== Proteome of sporulating Saccharomycopsis capsularis wild-type cells [1-109 of 436] ==

Wild-type Saccharomycopsis capsularis, a yeast whose nuclear genes read the CUG codon as serine rather than leucine, was grown for several weeks on sporulation agar. Sporulation was confirmed by microscopy before the cells were scraped off and lysed. Digests were analysed both as whole-cell lysates and as peptide pseudo-fractions. The study asked whether any CUG codons are translated as leucine during meiosis and sporulation.

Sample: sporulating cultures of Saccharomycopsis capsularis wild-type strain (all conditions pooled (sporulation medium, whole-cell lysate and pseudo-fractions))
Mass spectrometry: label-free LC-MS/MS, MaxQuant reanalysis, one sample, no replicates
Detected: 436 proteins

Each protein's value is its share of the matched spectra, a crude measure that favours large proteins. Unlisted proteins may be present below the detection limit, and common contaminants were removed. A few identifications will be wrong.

{"rank": 1, "symbol": "DASC09_020680", "protein id": "A0AAV5QIS0", "name": "phosphopyruvate hydratase", "share (%)": 4.5}
{"rank": 2, "symbol": "RPS0", "protein id": "A0AAV5QVG1", "name": "Small ribosomal subunit protein uS2", "share (%)": 2.7}
{"rank": 3, "symbol": "DASC09_025600", "protein id": "A0AAV5QL33", "name": "Ubiquitin-ribosomal 40S subunit protein S31 fusion protein", "share (%)": 2.3}
{"rank": 4, "symbol": "DASC09_031200", "protein id": "A0AAV5QN90", "name": "Phosphoglycerate kinase", "share (%)": 2.3}
{"rank": 5, "symbol": "DASC09_045880", "protein id": "A0AAV5QQR6", "name": "Fructose-bisphosphate aldolase", "share (%)": 1.8}
{"rank": 6, "symbol": "DASC09_027150", "protein id": "A0AAV5QM16", "name": "phosphoglycerate mutase (2,3-diphosphoglycerate-dependent)", "share (%)": 1.6}
{"rank": 7, "symbol": "DASC09_041120", "protein id": "A0AAV5QQN3", "name": "ATP synthase subunit beta", "share (%)": 1.6}
{"rank": 8, "symbol": "DASC09_015520", "protein id": "A0AAV5QHG6", "name": "Triosephosphate isomerase", "share (%)": 1.5}
{"rank": 9, "symbol": "act1", "protein id": "Q9P3W8", "name": "Actin", "share (%)": 1.5}
{"rank": 10, "symbol": "DASC09_009800", "protein id": "A0AAV5QFD5", "name": "Elongation factor 1-alpha", "share (%)": 1.3}
{"rank": 11, "symbol": "DASC09_040250", "protein id": "A0AAV5QP65", "name": "Hsp70 family ATPase", "share (%)": 1.3}
{"rank": 12, "symbol": "A9QGY8", "protein id": "A9QGY8", "name": "Translation elongation factor 1-alpha", "share (%)": 1.2}
{"rank": 13, "symbol": "DASC09_001690", "protein id": "A0AAV5QDP2", "name": "Glyceraldehyde-3-phosphate dehydrogenase", "share (%)": 1.1}
{"rank": 14, "symbol": "DASC09_012550", "protein id": "A0AAV5QHI8", "name": "Hsp70 family chaperone", "share (%)": 1}
{"rank": 15, "symbol": "DASC09_038760", "protein id": "A0AAV5QPB2", "name": "Chaperone ATPase", "share (%)": 0.92}
{"rank": 16, "symbol": "DASC09_040460", "protein id": "A0AAV5QQ82", "name": "Elongation factor 2", "share (%)": 0.91}
{"rank": 17, "symbol": "DASC09_002270", "protein id": "A0AAV5QDZ7", "name": "Translation elongation factor EF-3", "share (%)": 0.87}
{"rank": 18, "symbol": "DASC09_048750", "protein id": "A0AAV5QTI6", "name": "Plasma membrane ATPase", "share (%)": 0.84}
{"rank": 19, "symbol": "DASC09_000490", "protein id": "A0AAV5QDC8", "name": "ATP synthase subunit alpha", "share (%)": 0.82}
{"rank": 20, "symbol": "DASC09_063320", "protein id": "A0AAV5QVW4", "name": "14-3-3 family protein", "share (%)": 0.71}
{"rank": 21, "symbol": "DASC09_051780", "protein id": "A0AAV5QSQ0", "name": "AAA family ATPase", "share (%)": 0.69}
{"rank": 22, "symbol": "DASC09_063460", "protein id": "A0AAV5QX09", "name": "Succinate dehydrogenase [ubiquinone] flavoprotein subunit, mitochondrial", "share (%)": 0.64}
{"rank": 23, "symbol": "DASC09_014250", "protein id": "A0AAV5QI87", "name": "Ribosomal 40S subunit protein S5", "share (%)": 0.61}
{"rank": 24, "symbol": "DASC09_051350", "protein id": "A0AAV5QSB4", "name": "Acetyl-CoA hydrolase", "share (%)": 0.61}
{"rank": 25, "symbol": "DASC09_009120", "protein id": "A0AAV5QG49", "name": "Hsp90 family chaperone", "share (%)": 0.61}
{"rank": 26, "symbol": "DASC09_033100", "protein id": "A0AAV5QN69", "name": "Ribosomal 40S subunit protein S17B", "share (%)": 0.59}
{"rank": 27, "symbol": "DASC09_048470", "protein id": "A0AAV5QSZ0", "name": "Citrate synthase", "share (%)": 0.59}
{"rank": 28, "symbol": "DASC09_023710", "protein id": "A0AAV5QK44", "name": "L2", "share (%)": 0.58}
{"rank": 29, "symbol": "DASC09_042380", "protein id": "A0AAV5QRY9", "name": "Small ribosomal subunit protein uS3", "share (%)": 0.56}
{"rank": 30, "symbol": "DASC09_045360", "protein id": "A0AAV5QR40", "name": "RP21", "share (%)": 0.54}
{"rank": 31, "symbol": "DASC09_060480", "protein id": "A0AAV5QVJ2", "name": "2-oxoglutarate dehydrogenase, mitochondrial", "share (%)": 0.54}
{"rank": 32, "symbol": "DASC09_007320", "protein id": "A0AAV5QFK5", "name": "Adenosylhomocysteinase", "share (%)": 0.53}
{"rank": 33, "symbol": "DASC09_045240", "protein id": "A0AAV5QRX1", "name": "serine--tRNA ligase", "share (%)": 0.53}
{"rank": 34, "symbol": "DASC09_061210", "protein id": "A0AAV5QWH3", "name": "60S acidic ribosomal protein P0", "share (%)": 0.49}
{"rank": 35, "symbol": "DASC09_042810", "protein id": "A0AAV5QQF4", "name": "Ribosomal protein", "share (%)": 0.49}
{"rank": 36, "symbol": "DASC09_013650", "protein id": "A0AAV5QI27", "name": "Lipid-binding protein", "share (%)": 0.49}
{"rank": 37, "symbol": "DASC09_063810", "protein id": "A0AAV5QVW7", "name": "Ribosomal 60S subunit protein L2B", "share (%)": 0.48}
{"rank": 38, "symbol": "DASC09_063420", "protein id": "A0AAV5QVN7", "name": "Inorganic pyrophosphatase", "share (%)": 0.48}
{"rank": 39, "symbol": "DASC09_016530", "protein id": "A0AAV5QHS4", "name": "40S ribosomal protein S12", "share (%)": 0.48}
{"rank": 40, "symbol": "DASC09_035280", "protein id": "A0AAV5QN41", "name": "Small ribosomal subunit protein RACK1", "share (%)": 0.46}
{"rank": 41, "symbol": "DASC09_010830", "protein id": "A0AAV5QG77", "name": "Mlc1 protein", "share (%)": 0.46}
{"rank": 42, "symbol": "DASC09_000610", "protein id": "A0AAV5QD93", "name": "RNA helicase", "share (%)": 0.46}
{"rank": 43, "symbol": "DASC09_030410", "protein id": "A0AAV5QMB7", "name": "Aconitate hydratase, mitochondrial", "share (%)": 0.46}
{"rank": 44, "symbol": "DASC09_046100", "protein id": "A0AAV5QQR8", "name": "Glucose-6-phosphate isomerase", "share (%)": 0.45}
{"rank": 45, "symbol": "DASC09_014810", "protein id": "A0AAV5QHQ6", "name": "Pyruvate dehydrogenase E1 component subunit alpha", "share (%)": 0.43}
{"rank": 46, "symbol": "DASC09_037920", "protein id": "A0AAV5QPG0", "name": "6-phosphogluconate dehydrogenase, decarboxylating", "share (%)": 0.43}
{"rank": 47, "symbol": "DASC09_009100", "protein id": "A0AAV5QGK1", "name": "Isocitrate dehydrogenase", "share (%)": 0.43}
{"rank": 48, "symbol": "DASC09_003850", "protein id": "A0AAV5QF20", "name": "Serine/threonine-protein phosphatase", "share (%)": 0.41}
{"rank": 49, "symbol": "DASC09_023730", "protein id": "A0AAV5QJU0", "name": "60S ribosomal protein L8", "share (%)": 0.41}
{"rank": 50, "symbol": "DASC09_006810", "protein id": "A0AAV5QFC1", "name": "CCT-beta", "share (%)": 0.4}
{"rank": 51, "symbol": "DASC09_027220", "protein id": "A0AAV5QKT0", "name": "Fatty acid synthase subunit alpha", "share (%)": 0.38}
{"rank": 52, "symbol": "DASC09_051060", "protein id": "A0AAV5QSU1", "name": "Pyruvate carboxylase", "share (%)": 0.38}
{"rank": 53, "symbol": "DASC09_046730", "protein id": "A0AAV5QT74", "name": "5-methyltetrahydropteroyltriglutamate--homocysteine S-methyltransferase", "share (%)": 0.38}
{"rank": 54, "symbol": "DASC09_045030", "protein id": "A0AAV5QQV0", "name": "Lysine--tRNA ligase", "share (%)": 0.38}
{"rank": 55, "symbol": "Q9HGV8", "protein id": "Q9HGV8", "name": "Tubulin beta chain", "share (%)": 0.38}
{"rank": 56, "symbol": "DASC09_021130", "protein id": "A0AAV5QIW6", "name": "40S ribosomal protein S4", "share (%)": 0.38}
{"rank": 57, "symbol": "DASC09_020880", "protein id": "A0AAV5QJ14", "name": "Nucleolar protein 56", "share (%)": 0.38}
{"rank": 58, "symbol": "DASC09_062620", "protein id": "A0AAV5QXV4", "name": "Fatty acid synthase subunit beta", "share (%)": 0.36}
{"rank": 59, "symbol": "ADK1", "protein id": "A0AAV5QXF8", "name": "Adenylate kinase", "share (%)": 0.36}
{"rank": 60, "symbol": "DASC09_047050", "protein id": "A0AAV5QS28", "name": "Malate dehydrogenase", "share (%)": 0.36}
{"rank": 61, "symbol": "DASC09_000290", "protein id": "A0AAV5QDD5", "name": "Pyruvate kinase", "share (%)": 0.36}
{"rank": 62, "symbol": "DASC09_058670", "protein id": "A0AAV5QUR4", "name": "Histone H2B", "share (%)": 0.36}
{"rank": 63, "symbol": "DASC09_052740", "protein id": "A0AAV5QTW8", "name": "26S proteasome regulatory subunit 6A", "share (%)": 0.36}
{"rank": 64, "symbol": "DASC09_011690", "protein id": "A0AAV5QGQ6", "name": "Acetyl-CoA carboxylase", "share (%)": 0.36}
{"rank": 65, "symbol": "DASC09_055750", "protein id": "A0AAV5QUM2", "name": "Ribosomal 40S subunit protein S10A", "share (%)": 0.36}
{"rank": 66, "symbol": "DASC09_022960", "protein id": "A0AAV5QJW1", "name": "ADP/ATP translocase", "share (%)": 0.35}
{"rank": 67, "symbol": "DASC09_012880", "protein id": "A0AAV5QGJ1", "name": "V-type proton ATPase catalytic subunit A", "share (%)": 0.35}
{"rank": 68, "symbol": "RPS1", "protein id": "A0AAV5QIK4", "name": "Small ribosomal subunit protein eS1", "share (%)": 0.33}
{"rank": 69, "symbol": "DASC09_004760", "protein id": "A0AAV5QEY5", "name": "Small ribosomal subunit protein uS5", "share (%)": 0.33}
{"rank": 70, "symbol": "DASC09_008860", "protein id": "A0AAV5QFQ7", "name": "ATP-dependent RNA helicase DHH1", "share (%)": 0.31}
{"rank": 71, "symbol": "DASC09_007570", "protein id": "A0AAV5QFB2", "name": "ADP-ribosylation factor", "share (%)": 0.31}
{"rank": 72, "symbol": "DASC09_016830", "protein id": "A0AAV5QHV0", "name": "non-chaperonin molecular chaperone ATPase", "share (%)": 0.31}
{"rank": 73, "symbol": "DASC09_043300", "protein id": "A0AAV5QR33", "name": "Serine hydroxymethyltransferase", "share (%)": 0.31}
{"rank": 74, "symbol": "DASC09_016000", "protein id": "A0AAV5QIG4", "name": "Succinate--CoA ligase", "share (%)": 0.31}
{"rank": 75, "symbol": "DASC09_042780", "protein id": "A0AAV5QQ84", "name": "Small COPII coat GTPase SAR1", "share (%)": 0.31}
{"rank": 76, "symbol": "DASC09_032800", "protein id": "A0AAV5QN39", "name": "Vacuolar proton pump subunit B", "share (%)": 0.31}
{"rank": 77, "symbol": "DASC09_039150", "protein id": "A0AAV5QQL7", "name": "alcohol dehydrogenase", "share (%)": 0.3}
{"rank": 78, "symbol": "DASC09_040620", "protein id": "A0AAV5QQ44", "name": "Rab GDP dissociation inhibitor", "share (%)": 0.3}
{"rank": 79, "symbol": "DASC09_018750", "protein id": "A0AAV5QJJ6", "name": "Bifunctional phosphoribosylaminoimidazolecarboxamide formyltransferase/IMP cyclohydrolase", "share (%)": 0.3}
{"rank": 80, "symbol": "DASC09_051040", "protein id": "A0AAV5QSS6", "name": "RNA helicase", "share (%)": 0.3}
{"rank": 81, "symbol": "DASC09_063260", "protein id": "A0AAV5QWQ5", "name": "asparagine synthase (glutamine-hydrolyzing)", "share (%)": 0.3}
{"rank": 82, "symbol": "DASC09_046640", "protein id": "A0AAV5QRH9", "name": "40S ribosomal protein S24", "share (%)": 0.28}
{"rank": 83, "symbol": "DASC09_049870", "protein id": "A0AAV5QS06", "name": "Glycerol-3-phosphate dehydrogenase", "share (%)": 0.28}
{"rank": 84, "symbol": "DASC09_000330", "protein id": "A0AAV5QD89", "name": "Ribosomal 60S subunit protein L7A", "share (%)": 0.28}
{"rank": 85, "symbol": "DASC09_018130", "protein id": "A0AAV5QI21", "name": "Carbamoyl phosphate synthase arginine-specific large chain", "share (%)": 0.28}
{"rank": 86, "symbol": "DASC09_044940", "protein id": "A0AAV5QRU0", "name": "Endoplasmic reticulum chaperone BIP", "share (%)": 0.28}
{"rank": 87, "symbol": "DASC09_028270", "protein id": "A0AAV5QL51", "name": "Actin-related protein 3", "share (%)": 0.28}
{"rank": 88, "symbol": "DASC09_050750", "protein id": "A0AAV5QS56", "name": "L15", "share (%)": 0.28}
{"rank": 89, "symbol": "DASC09_031610", "protein id": "A0AAV5QMP2", "name": "aspartate--tRNA ligase", "share (%)": 0.28}
{"rank": 90, "symbol": "DASC09_021080", "protein id": "A0AAV5QKU0", "name": "Ribosomal 40S subunit protein S18A", "share (%)": 0.28}
{"rank": 91, "symbol": "DASC09_033180", "protein id": "A0AAV5QMI8", "name": "Malate synthase", "share (%)": 0.28}
{"rank": 92, "symbol": "DASC09_044990", "protein id": "A0AAV5QR16", "name": "fumarate hydratase", "share (%)": 0.28}
{"rank": 93, "symbol": "DASC09_058140", "protein id": "A0AAV5QV52", "name": "Isocitrate dehydrogenase", "share (%)": 0.28}
{"rank": 94, "symbol": "DASC09_058470", "protein id": "A0AAV5QUA5", "name": "dihydrolipoyllysine-residue succinyltransferase", "share (%)": 0.28}
{"rank": 95, "symbol": "DASC09_015950", "protein id": "A0AAV5QH61", "name": "Dihydrolipoyl dehydrogenase", "share (%)": 0.28}
{"rank": 96, "symbol": "DASC09_040160", "protein id": "A0AAV5QQ49", "name": "Hsp70 family ATPase", "share (%)": 0.28}
{"rank": 97, "symbol": "DASC09_049440", "protein id": "A0AAV5QSZ6", "name": "60S ribosomal protein L20", "share (%)": 0.26}
{"rank": 98, "symbol": "DASC09_018760", "protein id": "A0AAV5QIP2", "name": "Ribosomal protein L15", "share (%)": 0.26}
{"rank": 99, "symbol": "DASC09_002700", "protein id": "A0AAV5QEU8", "name": "Phospho-2-dehydro-3-deoxyheptonate aldolase", "share (%)": 0.26}
{"rank": 100, "symbol": "DASC09_014000", "protein id": "A0AAV5QGL2", "name": "Proteasome core particle subunit alpha 5", "share (%)": 0.26}
{"rank": 101, "symbol": "DASC09_030390", "protein id": "A0AAV5QMN9", "name": "Rab family GTPase", "share (%)": 0.26}
{"rank": 102, "symbol": "DASC09_011550", "protein id": "A0AAV5QHI2", "name": "proteasome endopeptidase complex", "share (%)": 0.25}
{"rank": 103, "symbol": "DASC09_013090", "protein id": "A0AAV5QGY0", "name": "Chaperone ATPase", "share (%)": 0.25}
{"rank": 104, "symbol": "DASC09_017610", "protein id": "A0AAV5QID5", "name": "2-oxoglutarate reductase", "share (%)": 0.25}
{"rank": 105, "symbol": "DASC09_051860", "protein id": "A0AAV5QTI2", "name": "T-complex protein 1 subunit gamma", "share (%)": 0.25}
{"rank": 106, "symbol": "DASC09_003340", "protein id": "A0AAV5QE71", "name": "Isocitrate lyase", "share (%)": 0.23}
{"rank": 107, "symbol": "DASC09_035270", "protein id": "A0AAV5QNU7", "name": "glycine--tRNA ligase", "share (%)": 0.23}
{"rank": 108, "symbol": "DASC09_052170", "protein id": "A0AAV5QTI8", "name": "Succinate--CoA ligase", "share (%)": 0.23}
{"rank": 109, "symbol": "DASC09_026960", "protein id": "A0AAV5QLB6", "name": "26S proteasome regulatory subunit 4 homolog", "share (%)": 0.23}

Glycolytic enzymes are prominent at the top of the list, including enolase (phosphopyruvate hydratase), phosphoglycerate kinase, aldolase, phosphoglycerate mutase, triosephosphate isomerase and GAPDH, alongside ribosomal proteins, translation elongation factors and Hsp70/Hsp90 chaperones, as expected for a yeast whole-cell proteome. Values are each protein's share of the spectra, not absolute amounts. Most proteins are named from the genome annotation of the related Saccharomycopsis crataegensis, so some S. capsularis proteins may be missed or assigned to their nearest homologue.